5-(Galactosylhydroxy)lysine

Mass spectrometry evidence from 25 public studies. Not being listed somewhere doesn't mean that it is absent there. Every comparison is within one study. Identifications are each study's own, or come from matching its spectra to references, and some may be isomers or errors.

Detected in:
* blood plasma (Homo sapiens)	8 studies
* urine (Homo sapiens)	2 studies
* blood serum (Mus musculus)	2 studies
* right ventricle (Rattus norvegicus)	2 studies
* skeletal muscle (Bos taurus)	1 study
* MDCK cells (Canis lupus familiaris)	1 study
* blood serum (Homo sapiens)	1 study
* blood serum (Homo sapiens with Plasmodium falciparum)	1 study
* fallopian tube epithelial cells (Homo sapiens)	1 study
* ovarian cancer cells (Homo sapiens)	1 study
* A549 cells (Homo sapiens)	1 study
* A549 cells (Homo sapiens with Rickettsia parkeri)	1 study
* cerebrospinal fluid (Homo sapiens)	1 study
* cecum (Mus musculus with Escherichia coli)	1 study
* cecum (Mus musculus)	1 study
* spleen B cells (Mus musculus)	1 study
* cultured kidney cells (Mus musculus)	1 study
* heart (Mus musculus)	1 study
* colon mucosa (Mus musculus)	1 study
* gastrocnemius muscle (Mus musculus)	1 study
* hippocampus (Rattus norvegicus)	1 study
* feces (microbial community with Homo sapiens)	1 study

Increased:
* obesity without neuropathy vs lean controls — blood plasma of obese adults vs blood plasma of lean adults without neuropathy — 1.7x (n=43)
* obese with neuropathy vs lean controls — blood plasma of obese adults vs blood plasma of lean adults without neuropathy — 1.9x (n=43)
* high-dose glucagon vs placebo, both at 71 h of infusion — blood plasma of healthy adults with overweight or obesity — 2.2x (n=10)
* monocrotaline with vehicle vs control — right ventricular free wall of adult male rats — 2.2x (n=10)
* SCAP knockout vs wild type, anti-CD40 24 h — splenic B cells isolated from mice — 2.2x (n=4)

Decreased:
* SC144 vs vehicle, both in monocrotaline rats — right ventricular free wall of adult male rats — 2.1x (n=10)